== rplS (Large ribosomal subunit protein bL19), Clostridioides difficile ==

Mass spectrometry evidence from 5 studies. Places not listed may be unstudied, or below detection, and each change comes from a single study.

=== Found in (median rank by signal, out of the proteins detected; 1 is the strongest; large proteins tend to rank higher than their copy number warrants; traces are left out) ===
• cultured cells  no. 36 of 1600 (3 studies, 27 to 130)
• cultured cells (Clostridioides difficile with Agathobacter rectalis)  no. 190 of 1700 (1 study)
• spores  no. 650 of 1100 (1 study)

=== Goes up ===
• Clostridioides difficile ATCC 9689 cells grown in RCM medium in a transwell bottom chamber; co-culture with Bifidobacterium longum (separated by transwell membrane, 10 h) vs monoculture: 1.9× (n=4)